Title: Proteins in mitochondria isolated from wild-type cultured human cells (STOML2 study reference) (rows 1–267 of 2677)

Mitochondria were isolated from unmodified cultured human cells and profiled by label-free proteomics. They served as the reference for cells lacking STOML2, a scaffold of the mitochondrial inner membrane that works together with the protease PARL and the i-AAA protease YME1L.

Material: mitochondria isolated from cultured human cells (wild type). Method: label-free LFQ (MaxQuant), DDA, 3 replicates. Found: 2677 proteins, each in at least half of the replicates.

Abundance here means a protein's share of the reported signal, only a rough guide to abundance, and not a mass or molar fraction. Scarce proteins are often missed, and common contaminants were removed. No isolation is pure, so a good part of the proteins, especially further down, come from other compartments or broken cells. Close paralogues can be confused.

HSPD1 (60 kDa heat shock protein, mitochondrial)	3.5%, usual location: mitochondrion
HSPA9 (Stress-70 protein, mitochondrial)	2%, usual location: mitochondrion and nucleus
ATP5F1B (ATP synthase F(1) complex subunit beta, mitochondrial)	1.9%, usual location: mitochondrion
ACTG1/ACTB (Actin, cytoplasmic 2)	1.6%, usual location: cytoplasm and cytoskeleton
ATP5F1A (ATP synthase F(1) complex subunit alpha, mitochondrial)	1.6%, usual location: mitochondrion and cell membrane
H2BC13/H2BC14/H2BC15/… (Histone H2B type 1-L)	1.5%, usual location: nucleus and chromosome
SLC25A5 (ADP/ATP translocase 2)	1.5%, usual location: mitochondrion and membrane
H2AC14/H2AC12/H2AJ/… (Histone H2A type 1-J)	1.4%, usual location: nucleus and chromosome
MDH2 (Malate dehydrogenase, mitochondrial)	1.2%, usual location: mitochondrion
ALDOA (Fructose-bisphosphate aldolase A)	1.2%, usual location: cytoplasm and myofibril
C1QBP (Complement component 1 Q subcomponent-binding protein, mitochondrial)	1.1%, usual location: mitochondrion and nucleus
GAPDH (Glyceraldehyde-3-phosphate dehydrogenase)	0.94%, usual location: cytoplasm and cytosol
PHB1 (Prohibitin 1)	0.91%, usual location: mitochondrion and nucleus
HSPE1 (10 kDa heat shock protein, mitochondrial)	0.9%, usual location: mitochondrion
SHMT2 (Serine hydroxymethyltransferase, mitochondrial)	0.87%, usual location: mitochondrion and cytoplasm
H4C1 (Histone H4)	0.86%, usual location: nucleus and chromosome
PRDX3 (Thioredoxin-dependent peroxide reductase, mitochondrial)	0.81%, usual location: mitochondrion and cytoplasm
TUFM (Elongation factor Tu, mitochondrial)	0.8%, usual location: mitochondrion
VDAC1 (Non-selective voltage-gated ion channel VDAC1)	0.73%, usual location: mitochondrion and cell membrane
HSP90B1 (Endoplasmin)	0.72%, usual location: endoplasmic reticulum and sarcoplasmic reticulum lumen
HSPA1A/HSPA1B (Heat shock 70 kDa protein 1A)	0.7%, usual location: cytoplasm and nucleus
TRAP1 (Heat shock protein 75 kDa, mitochondrial)	0.7%, usual location: mitochondrion
LRPPRC (Leucine-rich PPR motif-containing protein, mitochondrial)	0.68%, usual location: mitochondrion and nucleus
EEF1A1/EEF1A1P5 (Elongation factor 1-alpha 1)	0.67%, usual location: cytoplasm and nucleus
GOT2 (Aspartate aminotransferase, mitochondrial)	0.65%, usual location: mitochondrion and cell membrane
ATP1A1 (Sodium/potassium-transporting ATPase subunit alpha-1)	0.63%, usual location: cell membrane and basolateral cell membrane
HNRNPA2B1 (Heterogeneous nuclear ribonucleoproteins A2/B1)	0.63%, usual location: nucleus and nucleoplasm
OAT (Ornithine aminotransferase, mitochondrial)	0.62%, usual location: mitochondrion
ACTN4 (Alpha-actinin-4)	0.51%, usual location: nucleus and cytoplasm
VDAC2 (Non-selective voltage-gated ion channel VDAC2)	0.51%, usual location: mitochondrion and membrane
CS (Citrate synthase, mitochondrial)	0.49%, usual location: mitochondrion
H1-4/H1-2/H1-3 (Histone H1.4)	0.48%, usual location: nucleus and chromosome
CANX (Calnexin)	0.48%, usual location: endoplasmic reticulum and mitochondrion
PHB2 (Prohibitin-2)	0.48%, usual location: mitochondrion and cytoplasm
HNRNPA1/HNRNPA1L2 (Heterogeneous nuclear ribonucleoprotein A1)	0.48%, usual location: nucleus and cytoplasm
MYH9 (Myosin-9)	0.46%, usual location: cytoplasm and cytoskeleton
SPTAN1 (Spectrin alpha chain, non-erythrocytic 1)	0.43%, usual location: cytoplasm and cytoskeleton
ALDH18A1 (Delta-1-pyrroline-5-carboxylate synthase)	0.43%, usual location: mitochondrion
SDHA (Succinate dehydrogenase [ubiquinone] flavoprotein subunit, mitochondrial)	0.42%, usual location: mitochondrion
H3-3A (Histone H3.3)	0.41%, usual location: nucleus and chromosome
AK2 (Adenylate kinase 2, mitochondrial)	0.37%, usual location: mitochondrion
IMMT (MICOS complex subunit MIC60)	0.36%, usual location: mitochondrion
PDIA3 (Protein disulfide-isomerase A3)	0.36%, usual location: endoplasmic reticulum and melanosome
HSPA5 (Endoplasmic reticulum chaperone BiP)	0.35%, usual location: endoplasmic reticulum and melanosome
GATD3 (Glutamine amidotransferase-like class 1 domain-containing protein 3, mitochondrial)	0.34%, usual location: mitochondrion
DYNC1H1 (Cytoplasmic dynein 1 heavy chain 1)	0.33%, usual location: cytoplasm and cytoskeleton
ACAT1 (Acetyl-CoA acetyltransferase, mitochondrial)	0.33%, usual location: mitochondrion
DLD (Dihydrolipoyl dehydrogenase, mitochondrial)	0.32%, usual location: mitochondrion and nucleus
TUBB4B/TUBB4A (Tubulin beta-4B chain)	0.32%, usual location: cytoplasm and cytoskeleton
PARP1 (Poly [ADP-ribose] polymerase 1)	0.32%, usual location: chromosome and nucleus
ENO1 (Alpha-enolase)	0.31%, usual location: cytoplasm and cell membrane
TUBA1B/TUBA4A (Tubulin alpha-1B chain)	0.31%, usual location: cytoplasm and cytoskeleton
SPTBN1 (Spectrin beta chain, non-erythrocytic 1)	0.31%, usual location: cytoplasm and cytoskeleton
ATAD3A (ATPase family AAA domain-containing protein 3A)	0.31%, usual location: mitochondrion
RPS27A/UBA52/UBB/… (Ubiquitin-ribosomal protein eS31 fusion protein)	0.3%, usual location: cytoplasm and nucleus
UQCRC1 (Cytochrome b-c1 complex subunit 1, mitochondrial)	0.3%, usual location: mitochondrion
SFXN1 (Sideroflexin-1)	0.3%, usual location: mitochondrion
UQCRC2 (Cytochrome b-c1 complex subunit 2, mitochondrial)	0.3%, usual location: mitochondrion
CALR (Calreticulin)	0.3%, usual location: endoplasmic reticulum and cytoplasm
FLNA (Filamin-A)	0.29%, usual location: cytoplasm and cell cortex
HSP90AB1 (Heat shock protein HSP 90-beta)	0.29%, usual location: cytoplasm and melanosome
EEF2 (Elongation factor 2)	0.29%, usual location: cytoplasm and nucleus
PPIA (Peptidyl-prolyl cis-trans isomerase A)	0.29%, usual location: cytoplasm and secreted
AIFM1 (Apoptosis-inducing factor 1, mitochondrial)	0.29%, usual location: mitochondrion and cytoplasm
PKM (Pyruvate kinase PKM)	0.28%, usual location: cytoplasm and nucleus
P4HB (Protein disulfide-isomerase)	0.28%, usual location: endoplasmic reticulum and melanosome
MYH10 (Myosin-10)	0.27%, usual location: cell projection and lamellipodium
SLC25A1 (Tricarboxylate transport protein, mitochondrial)	0.27%, usual location: mitochondrion
HSPA8 (Heat shock cognate 71 kDa protein)	0.26%, usual location: cytoplasm and melanosome
COX4I1 (Cytochrome c oxidase subunit 4 isoform 1, mitochondrial)	0.26%, usual location: mitochondrion
HMGB1/HMGB1P1 (High mobility group protein B1)	0.26%, usual location: nucleus and chromosome
ATP5PD (ATP synthase peripheral stalk subunit d, mitochondrial)	0.25%, usual location: mitochondrion
SLC25A3 (Solute carrier family 25 member 3)	0.25%, usual location: mitochondrion
ACO2 (Aconitate hydratase, mitochondrial)	0.25%, usual location: mitochondrion
CSE1L (Exportin-2)	0.25%, usual location: cytoplasm and nucleus
LRRC59 (Leucine-rich repeat-containing protein 59)	0.25%, usual location: microsome membrane and endoplasmic reticulum
SSBP1 (Single-stranded DNA-binding protein, mitochondrial)	0.25%, usual location: mitochondrion
HADHA (Trifunctional enzyme subunit alpha, mitochondrial)	0.24%, usual location: mitochondrion
GLUD1/GLUD2 (Glutamate dehydrogenase 1, mitochondrial)	0.24%, usual location: mitochondrion and endoplasmic reticulum
VIM (Vimentin)	0.24%, usual location: cytoplasm and cytoskeleton
ETFA (Electron transfer flavoprotein subunit alpha, mitochondrial)	0.24%, usual location: mitochondrion
ATP2A2 (Sarcoplasmic/endoplasmic reticulum calcium ATPase 2)	0.23%, usual location: endoplasmic reticulum and sarcoplasmic reticulum membrane
HSP90AA1 (Heat shock protein HSP 90-alpha)	0.21%, usual location: nucleus and cytoplasm
HNRNPU (Heterogeneous nuclear ribonucleoprotein U)	0.21%, usual location: nucleus and chromosome
MSN (Moesin)	0.21%, usual location: cell membrane and cytoplasm
ANXA2/ANXA2P2 (Annexin A2)	0.21%, usual location: secreted and extracellular space
LONP1 (Lon protease homolog, mitochondrial)	0.21%, usual location: mitochondrion
ATP5PB (ATP synthase peripheral stalk subunit b, mitochondrial)	0.21%, usual location: mitochondrion
PGAM5 (Serine/threonine-protein phosphatase PGAM5, mitochondrial)	0.2%, usual location: mitochondrion
LMNB1 (Lamin-B1)	0.2%, usual location: nucleus
ECHS1 (Enoyl-CoA hydratase, mitochondrial)	0.19%, usual location: mitochondrion
IDH3A (Isocitrate dehydrogenase [NAD] subunit alpha, mitochondrial)	0.19%, usual location: mitochondrion
PITRM1 (Presequence protease, mitochondrial)	0.18%, usual location: mitochondrion
GK/GK3 (Glycerol kinase)	0.18%, usual location: mitochondrion and nucleus
TIMM50 (Mitochondrial import inner membrane translocase subunit TIM50)	0.18%, usual location: mitochondrion and nucleus
LETM1 (Mitochondrial proton/calcium exchanger protein)	0.18%, usual location: mitochondrion
FASN (Fatty acid synthase)	0.18%, usual location: cytoplasm and melanosome
VDAC3 (Non-selective voltage-gated ion channel VDAC3)	0.18%, usual location: mitochondrion and membrane
TFAM (Transcription factor A, mitochondrial)	0.18%, usual location: mitochondrion
NNT (NAD(P) transhydrogenase, mitochondrial)	0.18%, usual location: mitochondrion
PPIF (Peptidyl-prolyl cis-trans isomerase F, mitochondrial)	0.18%, usual location: mitochondrion
HNRNPC (Heterogeneous nuclear ribonucleoproteins C1/C2)	0.18%, usual location: nucleus
PRDX1 (Peroxiredoxin-1)	0.17%, usual location: cytoplasm and melanosome
HNRNPK (Heterogeneous nuclear ribonucleoprotein K)	0.17%, usual location: cytoplasm and nucleus
CKB (Creatine kinase B-type)	0.17%, usual location: cytoplasm and cytosol
BSG (Basigin)	0.17%, usual location: melanosome and cell membrane
CLTC (Clathrin heavy chain 1)	0.17%, usual location: cytoplasmic vesicle membrane and membrane
IARS2 (Isoleucine--tRNA ligase, mitochondrial)	0.17%, usual location: mitochondrion
ME2 (NAD-dependent malic enzyme, mitochondrial)	0.17%, usual location: mitochondrion
ETFB (Electron transfer flavoprotein subunit beta)	0.17%, usual location: mitochondrion
COX5A (Cytochrome c oxidase subunit 5A, mitochondrial)	0.16%, usual location: mitochondrion
CYB5R3 (NADH-cytochrome b5 reductase 3)	0.16%, usual location: endoplasmic reticulum and mitochondrion
ATP5F1C (ATP synthase F(1) complex subunit gamma, mitochondrial)	0.16%, usual location: mitochondrion
PRKDC (DNA-dependent protein kinase catalytic subunit)	0.16%, usual location: nucleus and nucleolus
MYL6 (Myosin light polypeptide 6)	0.16%
MRPL12 (Large ribosomal subunit protein bL12m)	0.16%, usual location: mitochondrion
PMPCA (Mitochondrial-processing peptidase subunit alpha)	0.15%, usual location: mitochondrion
STOML2 (Stomatin-like protein 2, mitochondrial)	0.15%, usual location: cell membrane and mitochondrion
RPN1 (Dolichyl-diphosphooligosaccharide--protein glycosyltransferase subunit 1)	0.15%, usual location: endoplasmic reticulum and melanosome
IQGAP1 (Ras GTPase-activating-like protein IQGAP1)	0.15%, usual location: cell membrane and nucleus
TIMM44 (Mitochondrial import inner membrane translocase subunit TIM44)	0.15%, usual location: mitochondrion
PDHB (Pyruvate dehydrogenase E1 component subunit beta, mitochondrial)	0.15%, usual location: mitochondrion
PMPCB (Mitochondrial-processing peptidase subunit beta)	0.15%, usual location: mitochondrion
EPB41L2 (Band 4.1-like protein 2)	0.15%, usual location: cytoplasm and cytoskeleton
CKAP4 (Cytoskeleton-associated protein 4)	0.14%, usual location: endoplasmic reticulum and cell membrane
HNRNPA3 (Heterogeneous nuclear ribonucleoprotein A3)	0.14%, usual location: nucleus
FH (Fumarate hydratase, mitochondrial)	0.14%, usual location: mitochondrion and cytoplasm
HNRNPL (Heterogeneous nuclear ribonucleoprotein L)	0.14%, usual location: nucleus and nucleoplasm
BASP1 (Brain acid soluble protein 1)	0.14%, usual location: cell membrane and cell projection
ALDH2 (Aldehyde dehydrogenase, mitochondrial)	0.14%, usual location: mitochondrion
PGRMC1 (Membrane-associated progesterone receptor component 1)	0.14%, usual location: microsome membrane and smooth endoplasmic reticulum membrane
GANAB (Neutral alpha-glucosidase AB)	0.14%, usual location: endoplasmic reticulum and Golgi
BCAP31 (B-cell receptor-associated protein 31)	0.14%, usual location: endoplasmic reticulum
HSD17B10 (3-hydroxyacyl-CoA dehydrogenase type-2)	0.14%, usual location: mitochondrion
OPA1 (Dynamin-like GTPase OPA1, mitochondrial)	0.14%, usual location: mitochondrion
DHX30 (ATP-dependent RNA helicase DHX30)	0.14%, usual location: cytoplasm and mitochondrion
CKMT1A (Creatine kinase U-type, mitochondrial)	0.14%, usual location: mitochondrion
SOD2 (Superoxide dismutase [Mn], mitochondrial)	0.14%, usual location: mitochondrion
NDUFS1 (NADH-ubiquinone oxidoreductase 75 kDa subunit, mitochondrial)	0.14%, usual location: mitochondrion
PRDX4 (Peroxiredoxin-4)	0.13%, usual location: cytoplasm and endoplasmic reticulum
EEF1G (Elongation factor 1-gamma)	0.13%
CYC1 (Cytochrome c1, heme protein, mitochondrial)	0.13%, usual location: mitochondrion
HNRNPM (Heterogeneous nuclear ribonucleoprotein M)	0.13%, usual location: nucleus and nucleolus
HNRNPH1 (Heterogeneous nuclear ribonucleoprotein H)	0.13%, usual location: nucleus and nucleoplasm
NME2 (Nucleoside diphosphate kinase B)	0.13%, usual location: cytoplasm and cell projection
MACROH2A1 (Core histone macro-H2A.1)	0.13%, usual location: nucleus and chromosome
GLA (Alpha-galactosidase A)	0.13%, usual location: lysosome
HADHB (Trifunctional enzyme subunit beta, mitochondrial)	0.13%, usual location: mitochondrion and endoplasmic reticulum
PLS3 (Plastin-3)	0.13%, usual location: cytoplasm
CALU (Calumenin)	0.13%, usual location: endoplasmic reticulum and Golgi
COX5B (Cytochrome c oxidase subunit 5B, mitochondrial)	0.12%, usual location: mitochondrion
BANF1 (Barrier-to-autointegration factor)	0.12%, usual location: nucleus and chromosome
SLIRP (SRA stem-loop-interacting RNA-binding protein, mitochondrial)	0.12%, usual location: mitochondrion and nucleus
PDHA1 (Pyruvate dehydrogenase E1 component subunit alpha, somatic form, mitochondrial)	0.12%, usual location: mitochondrion
SDHB (Succinate dehydrogenase [ubiquinone] iron-sulfur subunit, mitochondrial)	0.12%, usual location: mitochondrion
TOMM22 (Mitochondrial import receptor subunit TOM22 homolog)	0.12%, usual location: mitochondrion
MT-CO2 (Cytochrome c oxidase subunit 2)	0.12%, usual location: mitochondrion
ATP1B3 (Sodium/potassium-transporting ATPase subunit beta-3)	0.12%, usual location: apical cell membrane and basolateral cell membrane
MATR3 (Matrin-3)	0.12%, usual location: nucleus
DARS2 (Aspartate--tRNA ligase, mitochondrial)	0.12%, usual location: mitochondrion
NDUFS2 (NADH dehydrogenase [ubiquinone] iron-sulfur protein 2, mitochondrial)	0.11%, usual location: mitochondrion
AGK (Acylglycerol kinase, mitochondrial)	0.11%, usual location: mitochondrion
IRS4 (Insulin receptor substrate 4)	0.11%, usual location: cell membrane
SLC25A13 (Electrogenic aspartate/glutamate antiporter SLC25A13, mitochondrial)	0.11%, usual location: mitochondrion
EZR (Ezrin)	0.11%, usual location: apical cell membrane and cell projection
CALM3/CALM2/CALM1 (Calmodulin-3)	0.11%, usual location: cytoplasm and cytoskeleton
PDIA6 (Protein disulfide-isomerase A6)	0.11%, usual location: endoplasmic reticulum and cell membrane
KTN1 (Kinectin)	0.11%, usual location: endoplasmic reticulum
PSAP (Prosaposin)	0.11%, usual location: lysosome and secreted
DLST (Dihydrolipoyllysine-residue succinyltransferase component of 2-oxoglutarate dehydrogenase complex, mitochondrial)	0.11%, usual location: mitochondrion and nucleus
TUBB (Tubulin beta chain)	0.11%, usual location: cytoplasm and cytoskeleton
MYL12A/MYL12B/MYL9 (Myosin regulatory light chain 12A)	0.11%
PPIB (Peptidyl-prolyl cis-trans isomerase B)	0.11%, usual location: virion and endoplasmic reticulum
ECH1 (Delta(3,5)-Delta(2,4)-dienoyl-CoA isomerase, mitochondrial)	0.11%, usual location: mitochondrion and peroxisome
PYCR2 (Pyrroline-5-carboxylate reductase 2)	0.11%, usual location: cytoplasm and mitochondrion
PDIA4 (Protein disulfide-isomerase A4)	0.11%, usual location: endoplasmic reticulum and melanosome
MTHFD1L (Monofunctional C1-tetrahydrofolate synthase, mitochondrial)	0.11%, usual location: mitochondrion
SLC16A1 (Monocarboxylate transporter 1)	0.11%, usual location: cell membrane and basolateral cell membrane
HNRNPD (Heterogeneous nuclear ribonucleoprotein D0)	0.1%, usual location: nucleus and cytoplasm
NDUFAF2 (NADH dehydrogenase [ubiquinone] 1 alpha subcomplex assembly factor 2)	0.1%, usual location: mitochondrion
CCT8 (T-complex protein 1 subunit theta)	0.1%, usual location: cytoplasm and cytoskeleton
LDHB (L-lactate dehydrogenase B chain)	0.1%, usual location: cytoplasm and mitochondrion
SLC1A5 (Neutral amino acid transporter B(0))	0.1%, usual location: cell membrane and melanosome
DHX9 (ATP-dependent RNA helicase A)	0.1%, usual location: nucleus and nucleoplasm
TOMM70 (Mitochondrial import receptor subunit TOM70)	0.1%, usual location: mitochondrion
CHCHD3 (MICOS complex subunit MIC19)	0.1%, usual location: mitochondrion and cytoplasm
ATP5PF (ATP synthase peripheral stalk subunit F6, mitochondrial)	0.1%, usual location: mitochondrion
AHNAK (Neuroblast differentiation-associated protein AHNAK)	0.1%, usual location: nucleus
ILF3 (Interleukin enhancer-binding factor 3)	0.099%, usual location: nucleus and nucleolus
TIMM13 (Mitochondrial import inner membrane translocase subunit Tim13)	0.098%, usual location: mitochondrion
VAPA (Vesicle-associated membrane protein-associated protein A)	0.098%, usual location: endoplasmic reticulum and cell membrane
CCT3 (T-complex protein 1 subunit gamma)	0.097%, usual location: cytoplasm
DLAT (Dihydrolipoyllysine-residue acetyltransferase component of pyruvate dehydrogenase complex, mitochondrial)	0.097%, usual location: mitochondrion
COX6B1 (Cytochrome c oxidase subunit 6B1)	0.096%, usual location: mitochondrion
HSD17B4 (Peroxisomal multifunctional enzyme type 2)	0.096%, usual location: peroxisome
TBRG4 (FAST kinase domain-containing protein 4)	0.095%, usual location: mitochondrion
HEXB (Beta-hexosaminidase subunit beta)	0.095%, usual location: lysosome and cytoplasmic vesicle
TRMT10C (tRNA methyltransferase 10 homolog C)	0.094%, usual location: mitochondrion
GRPEL1 (GrpE protein homolog 1, mitochondrial)	0.094%, usual location: mitochondrion
EIF5A/EIF5A2/EIF5AL1 (Eukaryotic translation initiation factor 5A-1)	0.094%, usual location: cytoplasm and nucleus
PRKCSH (Glucosidase 2 subunit beta)	0.094%, usual location: endoplasmic reticulum
EEF1D (Elongation factor 1-delta)	0.094%, usual location: nucleus
ATP5PO (ATP synthase peripheral stalk subunit OSCP, mitochondrial)	0.093%, usual location: mitochondrion
ALDH1B1 (Aldehyde dehydrogenase X, mitochondrial)	0.093%, usual location: mitochondrion
ACAA2 (3-ketoacyl-CoA thiolase, mitochondrial)	0.092%, usual location: mitochondrion
HDHD5 (Haloacid dehalogenase-like hydrolase domain-containing 5)	0.092%
TPI1 (Triosephosphate isomerase)	0.092%, usual location: cytoplasm
OXCT1 (Succinyl-CoA:3-ketoacid coenzyme A transferase 1, mitochondrial)	0.092%, usual location: mitochondrion
OGDH (2-oxoglutarate dehydrogenase complex component E1)	0.09%, usual location: mitochondrion and nucleus
BCAT2 (Branched-chain-amino-acid aminotransferase, mitochondrial)	0.089%, usual location: mitochondrion
ATP5F1D (ATP synthase F(1) complex subunit delta, mitochondrial)	0.088%, usual location: mitochondrion
LDHA (L-lactate dehydrogenase A chain)	0.088%, usual location: cytoplasm
CYB5B (Cytochrome b5 type B)	0.087%, usual location: mitochondrion
TXNDC5 (Thioredoxin domain-containing protein 5)	0.086%, usual location: endoplasmic reticulum
TOMM40 (Mitochondrial import receptor subunit TOM40 homolog)	0.085%, usual location: mitochondrion
MTHFD1 (C-1-tetrahydrofolate synthase, cytoplasmic)	0.085%, usual location: cytoplasm
IDH2 (Isocitrate dehydrogenase [NADP], mitochondrial)	0.085%, usual location: mitochondrion
RPL4 (Large ribosomal subunit protein uL4)	0.085%, usual location: cytoplasm
RPL10A (Large ribosomal subunit protein uL1)	0.084%, usual location: cytoplasm
COA6 (Cytochrome c oxidase assembly factor 6 homolog)	0.084%, usual location: mitochondrion
AFG3L2 (Mitochondrial inner membrane m-AAA protease component AFG3L2)	0.084%, usual location: mitochondrion
TOP2A (DNA topoisomerase 2-alpha)	0.083%, usual location: cytoplasm and nucleus
NIPSNAP1 (Protein NipSnap homolog 1)	0.083%, usual location: mitochondrion
CPOX (Oxygen-dependent coproporphyrinogen-III oxidase, mitochondrial)	0.083%, usual location: mitochondrion
ATAD1 (Outer mitochondrial transmembrane helix translocase)	0.082%, usual location: mitochondrion and peroxisome
PFN1 (Profilin-1)	0.082%, usual location: cytoplasm and cytoskeleton
RPL6 (Large ribosomal subunit protein eL6)	0.082%, usual location: cytoplasm and cytosol
RAB11B/RAB11A (Ras-related protein Rab-11B)	0.082%, usual location: recycling endosome membrane and cytoplasmic vesicle
RDX (Radixin)	0.08%, usual location: cell membrane and cytoplasm
NDUFA4 (Cytochrome c oxidase subunit NDUFA4)	0.08%, usual location: mitochondrion
ALDH7A1 (Alpha-aminoadipic semialdehyde dehydrogenase)	0.079%, usual location: cytoplasm and cytosol
ECI1 (Enoyl-CoA delta isomerase 1, mitochondrial)	0.079%, usual location: mitochondrion
ACADM (Medium-chain specific acyl-CoA dehydrogenase, mitochondrial)	0.079%, usual location: mitochondrion
AARS2 (Alanine--tRNA ligase, mitochondrial)	0.079%, usual location: mitochondrion
SARS2 (Serine--tRNA ligase, mitochondrial)	0.079%, usual location: mitochondrion
DDX39B (Spliceosome RNA helicase DDX39B)	0.078%, usual location: nucleus and cytoplasm
RAN (GTP-binding nuclear protein Ran)	0.078%, usual location: nucleus and cytoplasm
UQCRH (Cytochrome b-c1 complex subunit 6, mitochondrial)	0.078%, usual location: mitochondrion
KPNB1 (Importin subunit beta-1)	0.078%, usual location: cytoplasm and nucleus
SAMM50 (Sorting and assembly machinery component 50 homolog)	0.077%, usual location: mitochondrion and cytoplasm
SLC25A6 (ADP/ATP translocase 3)	0.077%, usual location: mitochondrion and membrane
DSP (Desmoplakin)	0.077%, usual location: cell junction and desmosome
RPLP0/RPLP0P6 (Large ribosomal subunit protein uL10)	0.077%, usual location: nucleus and cytoplasm
CCT2 (T-complex protein 1 subunit beta)	0.076%, usual location: cytoplasm
SLC25A11 (Mitochondrial 2-oxoglutarate/malate carrier protein)	0.076%, usual location: mitochondrion
NDUFA9 (NADH dehydrogenase [ubiquinone] 1 alpha subcomplex subunit 9, mitochondrial)	0.075%, usual location: mitochondrion
YWHAE (14-3-3 protein epsilon)	0.075%, usual location: nucleus and cytoplasm
UQCRFS1/UQCRFS1P1 (Cytochrome b-c1 complex subunit Rieske, mitochondrial)	0.074%, usual location: mitochondrion
RUVBL1 (RuvB-like 1)	0.074%, usual location: nucleus and nucleoplasm
RPL5 (Large ribosomal subunit protein uL18)	0.074%, usual location: cytoplasm and nucleus
TSFM (Elongation factor Ts, mitochondrial)	0.074%, usual location: mitochondrion
IDH3B (Isocitrate dehydrogenase [NAD] subunit beta, mitochondrial)	0.074%, usual location: mitochondrion
SUCLG1 (Succinate--CoA ligase [ADP/GDP-forming] subunit alpha, mitochondrial)	0.074%, usual location: mitochondrion
PNPT1 (Polyribonucleotide nucleotidyltransferase 1, mitochondrial)	0.074%, usual location: cytoplasm and mitochondrion
HADH (Hydroxyacyl-coenzyme A dehydrogenase, mitochondrial)	0.074%, usual location: mitochondrion
YBX1 (Y-box-binding protein 1)	0.074%, usual location: cytoplasm and nucleus
EIF4A1 (Eukaryotic initiation factor 4A-I)	0.073%, usual location: cytoplasm and perinuclear region
NCL (Nucleolin)	0.073%, usual location: nucleus and nucleolus
HK1 (Hexokinase-1)	0.073%, usual location: mitochondrion and cytoplasm
RPL15 (Large ribosomal subunit protein eL15)	0.072%, usual location: cytoplasm
CTNNA1 (Catenin alpha-1)	0.072%, usual location: cytoplasm and cytoskeleton
SLC3A2 (Amino acid transporter heavy chain SLC3A2)	0.072%, usual location: apical cell membrane and cell membrane
LAP3 (Cytosol aminopeptidase)	0.072%, usual location: cytoplasm
AK3 (GTP:AMP phosphotransferase AK3, mitochondrial)	0.071%, usual location: mitochondrion
KHSRP (Far upstream element-binding protein 2)	0.071%, usual location: nucleus and cytoplasm
MARCKS (Myristoylated alanine-rich C-kinase substrate)	0.071%, usual location: cell membrane and cytoplasm
NDUFA5 (NADH dehydrogenase [ubiquinone] 1 alpha subcomplex subunit 5)	0.071%, usual location: mitochondrion

The mitochondrial chaperonin HSPD1, the mitochondrial HSP70 HSPA9, ATP synthase subunits and the ADP/ATP carrier SLC25A5 lead the list. Histones, actin, glycolytic enzymes and ER proteins such as endoplasmin and calnexin are also prominent, which shows that this is a crude mitochondrial fraction.